Mus musculus Fcho2 F-BAR domain only protein 2

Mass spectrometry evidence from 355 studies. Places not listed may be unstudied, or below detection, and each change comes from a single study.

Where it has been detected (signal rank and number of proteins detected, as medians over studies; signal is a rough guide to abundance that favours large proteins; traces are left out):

• liver endothelial cells  rank 520 of 4100 (1 study)
• liver sinusoidal endothelial cells  rank 700 of 6500 (1 study)
• cortical astrocytes  rank 1200 of 6500 (1 study)
• reticulocytes  rank 750 of 2000 (1 study)
• spinal cord stem cell cultures  rank 1200 of 4900 (1 study)
• kidney glomerulus  rank 1700 of 8800 (1 study)
• intestine  rank 1400 of 6000 (4 studies, 1300 to 2300)
• spinal cord neural stem cells  rank 1400 of 5400 (1 study)
• glomerular endothelial cells  rank 1200 of 4000 (1 study)
• peritoneal macrophages  rank 1700 of 6800 (1 study)
• lung neutrophils  rank 1300 of 4000 (2 studies, 1300 to 1400)
• preosteoclasts  rank 1600 of 5600 (1 study)
• N9 microglia  rank 1700 of 6300 (1 study)
• forebrain  rank 2000 of 7600 (1 study)
• bone marrow-derived macrophages  rank 1700 of 5600 (10 studies, middle half 1400 to 2000)
• glomeruli  rank 2300 of 9700 (1 study)
• cultured microglia  rank 1900 of 7000 (1 study)
• nucleus pulposus  rank 1500 of 4300 (1 study)
• ML-1 cells  rank 2000 of 7000 (1 study)
• immortalized macrophages  rank 1400 of 3400 (2 studies, 1200 to 1500)
• NSC-34 cells  rank 1900 of 6300 (1 study)
• dorsal root ganglion macrophages  rank 1000 of 1900 (1 study)
• MH22a cells  rank 1900 of 6300 (1 study)
• kidney tubules  rank 1900 of 6100 (2 studies, 1500 to 2400)
• fetal liver HSPCs  rank 1500 of 3800 (1 study)
• diaphragm  rank 2000 of 6100 (1 study)
• heart left ventricle  rank 1800 of 5000 (3 studies, 1600 to 2400)
• microglia  rank 2000 of 6000 (9 studies, middle half 1500 to 2900)
• lung  rank 2000 of 5800 (17 studies, middle half 1400 to 2300)
• hepatoma cells  rank 2500 of 8600 (1 study)
• bone marrow neutrophils  rank 1700 of 3800 (2 studies, 1700 to 1800)
• mesangial cells  rank 1600 of 3500 (1 study)
• jejunum  rank 2400 of 7600 (2 studies, 2100 to 2800)
• C2C12 cells  rank 2400 of 7200 (1 study)
• spinal cord macrophages  rank 2500 of 8400 (1 study)
• MutuDC cells  rank 2200 of 6400 (1 study)
• cerebral microvessels  rank 1300 of 2300 (1 study)
• Paneth cells (Mus musculus with Salmonella enterica)  rank 1900 of 4600 (1 study)
• RAW264.7 cells  rank 2100 of 5100 (4 studies, 1200 to 2600)
• peritoneal exudate cells  rank 2000 of 4700 (1 study)
• cortico-hippocampal neurons  rank 1800 of 3800 (1 study)
• femur  rank 2300 of 6200 (1 study)
• colon epithelial cells  rank 2300 of 5800 (4 studies, 1700 to 2800)
• hepatocytes  rank 2400 of 6600 (3 studies, 2000 to 4000)
• colon epithelium (Mus musculus with Citrobacter rodentium)  rank 2400 of 6300 (1 study)
• gonadal white adipocytes  rank 2700 of 7600 (1 study)
• brain endothelial cells  rank 2000 of 4300 (5 studies, 900 to 2800)
• glomerulus  rank 2200 of 5100 (4 studies, 1900 to 2300)
• immortalized bone marrow-derived macrophages  rank 2200 of 5100 (3 studies, 2000 to 3800)
• macrophages  rank 2300 of 5500 (2 studies, 2000 to 2600)
• subcutaneous white adipose tissue  rank 2400 of 6100 (3 studies, 2300 to 3100)
• lung adenocarcinoma cells  rank 2300 of 5500 (1 study)
• pelvis  rank 2500 of 6100 (1 study)
• mIMCD-3 cells  rank 2200 of 5100 (2 studies, 2100 to 2400)
• Paneth cells  rank 2100 of 4600 (1 study)
• pancreatic cancer cells  rank 2700 of 7100 (1 study)
• kidney medullary cells  rank 2100 of 4200 (1 study)
• embryo head  rank 2800 of 7400 (1 study)
• kidney  rank 2400 of 5700 (21 studies, middle half 1900 to 2700)
• Hoxb8-derived macrophages  rank 2300 of 5100 (2 studies, 1900 to 2700)
• gonadal adipose tissue  rank 2600 of 6400 (1 study)
• podocytes  rank 2400 of 5500 (2 studies, 1900 to 3000)
• liver-recruited macrophages  rank 2200 of 4600 (1 study)
• sciatic nerve  rank 2800 of 7000 (3 studies, 1900 to 3100)
• liver  rank 2500 of 5700 (51 studies, middle half 2100 to 3400)
• gastric epithelial cells  rank 2200 of 4400 (1 study)
• spleen  rank 2900 of 7500 (9 studies, middle half 2700 to 3500)
• intestinal crypts  rank 2100 of 4100 (1 study)
• cancer-associated fibroblasts  rank 2500 of 5500 (1 study)
• NIH-3T3 cells  rank 2800 of 6800 (2 studies, 2400 to 3200)
• forearm bone  rank 2700 of 6400 (1 study)
• Hepa 1-6 cells  rank 2700 of 6100 (2 studies, 2400 to 3000)
• MIN6 cells  rank 2600 of 5600 (2 studies, 1800 to 3300)
• CGR8 cells  rank 2700 of 6000 (1 study)
• bone marrow monocytes  rank 2200 of 4100 (1 study)
• soleus muscle  rank 2400 of 4800 (3 studies, 2200 to 2700)
• synovial fluid cells  rank 1900 of 3100 (1 study)
• colon  rank 2700 of 6100 (6 studies, 2000 to 3300)
• spermatocytes  rank 2900 of 7000 (1 study)
• late 2-cell embryo  rank 2500 of 5200 (2 studies, 1700 to 3300)
• ovary  rank 2900 of 6900 (2 studies, 2800 to 3100)
• J774A.1 cells  rank 2700 of 5900 (1 study)
• pericytes  rank 2500 of 5000 (1 study)
• blood myeloid cells  rank 2700 of 6000 (1 study)
• bone marrow-derived dendritic cells  rank 2000 of 3200 (1 study)
• stomach  rank 3100 of 7700 (3 studies, 2700 to 3500)
• iKras PDAC cells  rank 2500 of 5100 (1 study)
• alveolar macrophages  rank 2300 of 4000 (1 study)
• alveolar type 2 cells  rank 2200 of 3700 (1 study)
• peritoneal mast cells  rank 2500 of 4700 (1 study)
• bone marrow inflammatory monocytes  rank 2900 of 6700 (1 study)
• cardiomyocytes  rank 2700 of 5800 (2 studies, 2600 to 2800)
• AML12 cells  rank 2300 of 4100 (3 studies, 2200 to 2600)
• BMA3.1A7 cells  rank 2700 of 5500 (1 study)
• subcutaneous adipose tissue  rank 2900 of 6200 (2 studies, 2400 to 3300)
• muscle  rank 2200 of 3500 (1 study)
• dorsal root ganglion  rank 3200 of 7900 (3 studies, 1900 to 4100)
• GT1-7 cells  rank 2200 of 3700 (1 study)
• thoracic aorta  rank 3300 of 7900 (1 study)
• E0771 cells  rank 2800 of 6000 (1 study)
• Neuro-2a cells  rank 3100 of 7200 (2 studies, 2800 to 3400)
• lung fibroblasts  rank 3100 of 7100 (1 study)
• late 1-cell embryo  rank 2700 of 5200 (2 studies, 1800 to 3600)
• large intestine  rank 3100 of 7300 (1 study)
• visceral adipose tissue  rank 2900 of 6300 (2 studies, 2600 to 3200)
• leukemia stem cells  rank 2900 of 6100 (2 studies, 1700 to 4200)
• bone marrow  rank 3300 of 7600 (2 studies, 2600 to 3900)
• astrocytes  rank 3100 of 6800 (2 studies, 2600 to 3600)
• neural stem cells  rank 3000 of 6500 (2 studies, 1700 to 4300)
• cortical cultures (Mus musculus with Human alphaherpesvirus 1)  rank 2400 of 4100 (1 study)
• colon (Mus musculus with Citrobacter rodentium)  rank 2600 of 4700 (1 study)
• lung tumor  rank 2800 of 5500 (1 study)
• LM3 cells  rank 2900 of 5800 (1 study)
• striatum  rank 3400 of 7800 (3 studies, 3200 to 4800)
• cortex  rank 3100 of 6700 (1 study)
• aorta  rank 2500 of 4400 (3 studies, 1800 to 3000)
• thalamus  rank 3600 of 8800 (1 study)
• skin fibroblasts  rank 2900 of 5400 (1 study)
• fibroblasts  rank 3500 of 7900 (1 study)
• hippocampus  rank 3200 of 6700 (11 studies, middle half 3000 to 3900)
• cecum  rank 2600 of 4200 (1 study)
• cortical cultures  rank 2600 of 4200 (1 study)
• intestinal epithelial cells  rank 3400 of 7300 (1 study)
• brown adipose tissue  rank 3000 of 5600 (4 studies, 2900 to 3500)
• lineage-negative bone marrow cells  rank 2600 of 4000 (1 study)
• skeletal muscle  rank 3300 of 6500 (3 studies, 2300 to 3800)
• distal colon  rank 3200 of 6000 (1 study)
• small cell lung cancer cells  rank 3100 of 5700 (1 study)
• proximal colon  rank 3200 of 5900 (1 study)
• ileum  rank 3200 of 6100 (1 study)
• paw skin  rank 3400 of 6900 (2 studies, 2500 to 4400)
• cerebellum  rank 3400 of 6600 (3 studies, 1700 to 4400)
• testis  rank 3700 of 7800 (4 studies, 2000 to 5200)
• left ventricle  rank 3000 of 5100 (2 studies, 2800 to 3200)
• cerebral cortex  rank 3500 of 7000 (5 studies, 1400 to 4700)
• hippocampal neurons  rank 3600 of 7300 (2 studies, 2700 to 4600)
• right ventricle  rank 3000 of 5100 (1 study)
• tenocytes  rank 3400 of 6200 (1 study)
• primary hepatocytes  rank 3000 of 4900 (2 studies, 2900 to 3100)
• muscle stem cells  rank 3500 of 6900 (1 study)
• small intestine  rank 3300 of 6000 (2 studies, 2900 to 3700)
• epididymal white adipose tissue  rank 3200 of 5500 (4 studies, 2500 to 3500)
• sublingual gland  rank 2700 of 3900 (1 study)
• natural killer cells  rank 3000 of 4600 (1 study)
• left atrium  rank 3200 of 5300 (2 studies, 2900 to 3400)
• right atrium  rank 3200 of 5500 (2 studies, 3000 to 3500)
• adipose tissue  rank 3500 of 6500 (1 study)
• cardiac outflow tract  rank 3500 of 6200 (1 study)
• B16 cells  rank 3300 of 5600 (1 study)
• pancreatic islets  rank 4000 of 8400 (3 studies, 3300 to 4700)
• pluripotent stem cells  rank 3700 of 7000 (1 study)
• mast cells  rank 3600 of 6600 (1 study)
• heart  rank 3100 of 4800 (11 studies, middle half 2100 to 3200)
• embryonic fibroblasts  rank 3600 of 6700 (13 studies, middle half 3100 to 4300)
• pancreas  rank 3800 of 7400 (2 studies, 3600 to 4100)
• embryonic stem cells  rank 3600 of 6400 (11 studies, middle half 3200 to 4000)
• retina  rank 3900 of 7300 (1 study)
• cortical neurons (Mus musculus with West Nile virus)  rank 3200 of 4800 (1 study)
• calvaria  rank 3100 of 4600 (1 study)
• cortical neurons  rank 4300 of 8600 (1 study)
• pancreatic epithelial cells  rank 3400 of 5400 (1 study)
• IMG microglial cells  rank 4100 of 7700 (2 studies, 3800 to 4400)
• brain  rank 4100 of 7500 (10 studies, middle half 3500 to 4200)
• B16-F10 cells  rank 4100 of 7400 (1 study)
• spermatogonia  rank 4000 of 7300 (1 study)
• prefrontal cortex  rank 3400 of 5100 (1 study)
• bEnd.3 cells  rank 3500 of 5300 (2 studies, 3400 to 3500)
• BV-2 cells  rank 3800 of 6200 (3 studies, 3300 to 4000)
• CD8+ T cells  rank 4300 of 7700 (3 studies, 2500 to 4800)
• primary myoblasts  rank 3800 of 6000 (1 study)
• B cells  rank 4200 of 7500 (1 study)
• AML cells  rank 3700 of 5600 (1 study)
• MEF cells  rank 3600 of 5100 (1 study)
• LLC cells  rank 3700 of 5500 (1 study)
• splenic red pulp macrophages  rank 4300 of 6400 (1 study)
• posterior presomitic mesoderm  rank 4700 of 7400 (1 study)
• primary neurons  rank 5200 of 9200 (1 study)
• blood progenitor cells  rank 5000 of 8300 (1 study)
• cytotoxic T cells  rank 4400 of 6600 (1 study)
• somites  rank 4800 of 7500 (1 study)
• CD4+ T cells  rank 4800 of 7100 (1 study)
• anterior presomitic mesoderm  rank 4900 of 7500 (1 study)
• thymus  rank 5200 of 8000 (1 study)

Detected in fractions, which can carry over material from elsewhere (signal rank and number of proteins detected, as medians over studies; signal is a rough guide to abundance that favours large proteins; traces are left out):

• E0771 LM2 cells, plasma membrane  rank 230 of 3300 (1 study)
• lung, nuclear extract  rank 1200 of 7400 (1 study)
• kidney, nuclear extract  rank 1400 of 7200 (1 study)
• heart left ventricle, soluble fraction  rank 1300 of 5500 (1 study)
• hippocampus, cytosol  rank 1700 of 7800 (1 study)
• brain microvessels, microvascular fragments  rank 1900 of 9100 (1 study)
• hippocampus, synaptosomes  rank 1800 of 8100 (1 study)
• cerebral cortex, synaptosomes  rank 2000 of 8100 (1 study)
• cerebral cortex, cytosol  rank 2000 of 8200 (1 study)
• bone marrow, cytoplasm  rank 1900 of 7300 (1 study)
• liver, nuclear extract  rank 1900 of 6500 (1 study)

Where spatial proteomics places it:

• cytoplasm (UniProt gives membrane and clathrin-coated pit)  liver

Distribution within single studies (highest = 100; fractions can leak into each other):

• glomerular endothelial cells 100, mesangial cells 55, podocytes 37
• kidney 100, liver 61, brain 43
• late 1-cell embryo 100, 4-cell embryo 99, late 2-cell embryo 96, morula 94, down to blastocyst 40
• cultured microglia 100, BV-2 cells 34, microglia 14
• kidney 100, liver 62, brain 47
• lung 100, kidney 89, liver 85, subcutaneous white adipose tissue 80, down to heart 36
• sciatic nerve 100, dorsal root ganglion 43, dorsal spinal cord 42, paw skin 22

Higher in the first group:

• CD3/CD28 activation for 48 h vs non-stimulated, empty vector, in primary CD4+ T cells from mice transduced with an empty vector: 1.9× (n=4)
• 8 weeks high-fat diet vs 8 weeks regular chow, in epididymal visceral white adipose tissue of mice: 4.2× (n=5)
• 4 weeks high-fat diet then 4 weeks chow vs 8 weeks regular chow, in epididymal visceral white adipose tissue of mice: 2.2× (n=5)
• medium from Atg7 knockout adipocytes vs medium from wild type adipocytes, both on high-fat diet, in medium conditioned for 24 h by gonadal white adipose tissue adipocytes from high-fat-diet-fed mice: 1.7× (n=4)
• day 4 neutrophils vs day 0 progenitors, control cells, in neutrophils differentiated from mouse Hoxb8 cells for 4 days vs mouse Hoxb8 cell-derived progenitors, before differentiation: 2.4× (n=3)
• transfected Kdo2-lipid A (1 ng/mL, 24 h) vs untreated, in immortalized bone-marrow-derived macrophages from mice: 1.6× (n=3)
• Pam3CSK4 priming then transfected Kdo2-lipid A vs untreated, in immortalized bone-marrow-derived macrophages from mice: 1.7× (n=3)
• Pam3CSK4 priming then transfected lipid IVa vs untreated, in immortalized bone-marrow-derived macrophages from mice: 1.9× (n=3)
• Mov10l1 conditional knockout vs littermate control, in testes of adult mice: 2.8× (n=5)
• NHWD870 (4 mg/kg, 3 weeks) vs untreated, in testis of six-week-old male C57 mice: 1.4× (n=3)

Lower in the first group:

• activated vs naive, in primary B cells from mouse lymph nodes: 1.6× (n=3)
• LPS and IL-4 (24 h) vs naive, in CD19+ B cells sorted from lymph nodes of adult C57BL/6 mice: 2.6× (n=3)
• anti-IgM (40 h) vs naive, in B cells purified from lymph nodes of adult C57BL/6 mice: 2.4× (n=3)
• anti-IgM + anti-CD40 (40 h) vs naive, in B cells purified from lymph nodes of adult C57BL/6 mice: 8.3× (n=3)
• wild-type C. rodentium-attached cells (6 dpi) vs uninfected, in EpCAM+ colonic epithelial cells sorted from distal colon of C57BL/6 mice: 1.5× (n=3)
• CRM12 C. rodentium-attached cells (6 dpi) vs uninfected, in EpCAM+ colonic epithelial cells sorted from distal colon of C57BL/6 mice: 1.6× (n=3)
• CYLD-deficient vs wild-type, day 3 of reprogramming, in mouse embryonic fibroblasts and early iPSC colonies during reprogramming with Yamanaka factors: 1.5× (n=3)
• CYLD-deficient vs wild-type, day 4 of reprogramming, in mouse embryonic fibroblasts and early iPSC colonies during reprogramming with Yamanaka factors: 2.9× (n=3)
• 48 h of epiblast-like cell induction vs untreated, in mouse embryonic stem cells (E14TG2a) differentiated towards epiblast-like cells: 1.7× (n=4)
• 72 h of epiblast-like cell induction vs untreated, in mouse embryonic stem cells (E14TG2a) differentiated towards epiblast-like cells: 2× (n=4)
• epiblast-like stem cells (72 h) vs 2iL ground state, in mouse E14Tg2a embryonic stem cells: quantified only in 2iL ground state (n=3)
• 2iL to serum/LIF for 1 day vs 2iL, in mouse E14Tg2a embryonic stem cells: quantified only in 2iL ground state (n=3)
• 2iL to serum/LIF for 3 days vs 2iL, in mouse E14Tg2a embryonic stem cells: quantified only in 2iL ground state (n=3)
• 48 h vs 0 h, in mouse embryonic stem cell-derived gastruloids: 1.5× (n=3)
• 96 h vs 0 h, in mouse embryonic stem cell-derived gastruloids: 1.6× (n=3)
• 120 h vs 0 h, in mouse embryonic stem cell-derived gastruloids: 1.6× (n=3)
• DEN-induced tumor vs nontumor tissue of DEN-treated mice, in mitochondria isolated from liver of adult C3H/HeJ mice: 3× (n=9)
• early diplotene vs late pachytene spermatocytes, in sorted male germ cells from mouse testis: 4.1× (n=3)

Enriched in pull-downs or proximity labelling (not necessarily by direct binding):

• astrocyte TurboID pull-down vs tdTomato control pull-down, both LPS-injected, in streptavidin pull-downs of biotinylated proteins from cortex of adult mice with astrocyte-specific AAV expression: quantified only in TurboID LPS (n=3)
• BIN1 isoform 1-TurboID vs cytosolic TurboID proximity labeling, in streptavidin pull-downs of TurboID-biotinylated proteins from mouse N2a neuroblastoma cells stably expressing TurboID, labelled with 50 µM biotin for 30 min: 2.4× (n=3)

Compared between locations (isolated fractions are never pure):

• CD11b-high vs CD11b-low precursors, both from control mice, in Mus musculus bone marrow monocytes: 1.8× higher (n=4)
• isolated brain endothelial cells vs full brain tissue, in Mus musculus: 22× higher (n=4)
• kidney vs brain, in Mus musculus: 2.3× higher (n=2)
• kidney vs brain, in Mus musculus: 2.1× higher (n=2)
• kidney vs liver, ZT4, in Mus musculus nuclear extract: 1.6× higher (n=3)
• kidney vs liver, ZT7, in Mus musculus nuclear extract: 1.9× higher (n=3)
• liver vs brain, in Mus musculus: 1.4× higher (n=2)
• liver vs brain, in Mus musculus: 1.3× higher (n=2)
• lung vs liver, ZT7, in Mus musculus nuclear extract: 2× higher (n=3)
• lung vs liver, ZT10, in Mus musculus nuclear extract: 2.3× higher (n=3)
• mesangial cells vs endothelial cells, in Mus musculus: 1.8× lower (n=5)
• nucleus vs cytosol, in mouse neural stem cells: 1.8× lower (n=4)
• podocytes vs endothelial cells, in Mus musculus: 2.7× lower (n=5)

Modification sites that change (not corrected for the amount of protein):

• S312 phosphorylation (Q3UQN2): dexamethasone vs untreated, both unstimulated, in mouse 3T3-L1 adipocytes differentiated in culture: 1.5× lower (n=4)
• S387 phosphorylation (Q3UQN2): Ybx1 shRNA knockdown vs non-targeting shRNA, in mouse Ba/F3 pro-B cells expressing JAK2 V617F: 1.7× higher (n=4)
• S387 phosphorylation (Q3UQN2): enalapril and metoprolol vs saline, in sham-operated mice, in left ventricle tissue of adult mice: 1.8× higher (n=6)
• S387 phosphorylation (Q3UQN2): Fgfr2 lacking exon 18 vs full-length Fgfr2, in mouse NMuMG mammary epithelial cells stably expressing the indicated construct: quantified only in Fgfr2-dE18 (n=4)
• S394 phosphorylation (Q3UQN2): JAK2 V617F vs wild-type JAK2, both untreated, in mouse Ba/F3 pro-B cells expressing JAK2: 1.6× lower (n=4)
• S394 phosphorylation (Q3UQN2): Fgfr2 lacking exon 18 overexpression vs GFP, in mouse NMuMG mammary epithelial cells stably expressing the indicated construct: 1.5× lower (n=4)
• S394 phosphorylation (Q3UQN2): Fgfr2 lacking exon 18 vs full-length Fgfr2, in mouse NMuMG mammary epithelial cells stably expressing the indicated construct: 1.5× lower (n=4)
• S402 phosphorylation (Q3UQN2): ruxolitinib and EPO vs EPO alone, wild-type JAK2, in mouse Ba/F3 pro-B cells expressing JAK2: 2.4× higher (n=4)
• S402 phosphorylation (Q3UQN2): Ybx1 shRNA knockdown vs non-targeting shRNA, in mouse Ba/F3 pro-B cells expressing JAK2 V617F: quantified only in Ybx1 knockdown (n=4)
• S403 phosphorylation (Q3UQN2): dexamethasone vs untreated, both insulin-stimulated, in mouse 3T3-L1 adipocytes differentiated in culture: 1.6× higher (n=4)
• S403 phosphorylation (Q3UQN2): antimycin A vs untreated, both insulin-stimulated, in mouse 3T3-L1 adipocytes differentiated in culture: 2.1× higher (n=4)
• S403 phosphorylation (Q3UQN2): antimycin A vs untreated, both unstimulated, in mouse 3T3-L1 adipocytes differentiated in culture: 2× higher (n=4)
• S403 phosphorylation (Q3UQN2): JAK2 V617F vs wild-type JAK2, both untreated, in mouse Ba/F3 pro-B cells expressing JAK2: 2× lower (n=4)
• S403 phosphorylation (Q3UQN2): EPO vs untreated, wild-type JAK2, in mouse Ba/F3 pro-B cells expressing JAK2: 1.9× lower (n=4)
• S403 phosphorylation (Q3UQN2): ruxolitinib and EPO vs EPO alone, wild-type JAK2, in mouse Ba/F3 pro-B cells expressing JAK2: 1.6× higher (n=4)
• S403 phosphorylation (Q3UQN2): 72 h of epiblast-like cell induction vs untreated, in mouse embryonic stem cells (E14TG2a) differentiated towards epiblast-like cells: 2.4× lower (n=4)
• S403 phosphorylation (Q3UQN2): hepatocyte Lkb1 knockout vs wild type, fasted, in liver of adult male fasted mice with inducible hepatocyte-specific Lkb1 deletion or Cre-negative Lkb1 flox littermate controls: 5.2× lower (n=4)
• S467 phosphorylation (Q3UQN2): dexamethasone vs untreated, both insulin-stimulated, in mouse 3T3-L1 adipocytes differentiated in culture: 4.4× higher (n=4)
• S487 phosphorylation (Q3UQN2): dexamethasone vs untreated, both unstimulated, in mouse 3T3-L1 adipocytes differentiated in culture: 1.6× higher (n=4)
• S487 phosphorylation (Q3UQN2): JAK2 V617F vs wild-type JAK2, both untreated, in mouse Ba/F3 pro-B cells expressing JAK2: 1.6× higher (n=4)
• S487 phosphorylation (Q3UQN2): Ybx1 shRNA knockdown vs non-targeting shRNA, in mouse Ba/F3 pro-B cells expressing JAK2 V617F: 1.6× higher (n=4)
• S487 phosphorylation (Q3UQN2): Fgfr2 lacking exon 18 overexpression vs GFP, in mouse NMuMG mammary epithelial cells stably expressing the indicated construct: 1.9× lower (n=4)
• S495 phosphorylation (Q3UQN2): BCNU and auranofin (2 h) vs untreated, both stimulated with insulin, in 3T3-L1 adipocytes differentiated in culture from fibroblasts: 1.8× higher (n=4)
• S495 phosphorylation (Q3UQN2): JAK2 V617F vs wild-type JAK2, both untreated, in mouse Ba/F3 pro-B cells expressing JAK2: 1.7× higher (n=4)
• S495 phosphorylation (Q3UQN2): Ybx1 shRNA knockdown vs non-targeting shRNA, in mouse Ba/F3 pro-B cells expressing JAK2 V617F: 1.6× higher (n=4)
• S507 phosphorylation (Q3UQN2): 72 h of epiblast-like cell induction vs untreated, in mouse embryonic stem cells (E14TG2a) differentiated towards epiblast-like cells: 12× lower (n=4)
• S509 phosphorylation (Q3UQN2): 72 h of epiblast-like cell induction vs untreated, in mouse embryonic stem cells (E14TG2a) differentiated towards epiblast-like cells: quantified only in 0 min (n=4)
• S516 phosphorylation (Q3UQN2): antimycin A vs untreated, both unstimulated, in mouse 3T3-L1 adipocytes differentiated in culture: 5.6× higher (n=4)
• S528 phosphorylation (Q3UQN2): insulin (100 nM, 10 min) vs no insulin, in control cells, in mouse 3T3-L1 adipocytes differentiated in culture: 4.6× lower (n=6)
• T452 phosphorylation (Q3UQN2): dexamethasone vs untreated, both insulin-stimulated, in mouse 3T3-L1 adipocytes differentiated in culture: 5.7× higher (n=4)
• T452 and/or S467 phosphorylation (Q3UQN2): LY2090314 (100 nM, 20 min) vs DMSO, in mouse 3T3-L1 adipocytes differentiated in culture: 1.9× higher (n=4)
• T491 phosphorylation (Q3UQN2): dexamethasone vs untreated, both insulin-stimulated, in mouse 3T3-L1 adipocytes differentiated in culture: 1.9× higher (n=4)
• T491 phosphorylation (Q3UQN2): dexamethasone vs untreated, both unstimulated, in mouse 3T3-L1 adipocytes differentiated in culture: 1.6× higher (n=4)
• T491 phosphorylation (Q3UQN2): TNF vs untreated, both unstimulated, in mouse 3T3-L1 adipocytes differentiated in culture: 4.4× lower (n=4)
• T524 phosphorylation (Q3UQN2): insulin (100 nM, 10 min) vs no insulin, in antimycin A-treated cells, in mouse 3T3-L1 adipocytes differentiated in culture: 2.8× lower (n=4)
• Y675 phosphotyrosine (Q3UQN2): Fgfr2 lacking exon 18 vs full-length Fgfr2, in mouse NMuMG mammary epithelial cells stably expressing the indicated construct: quantified only in Fgfr2-dE18 (n=3)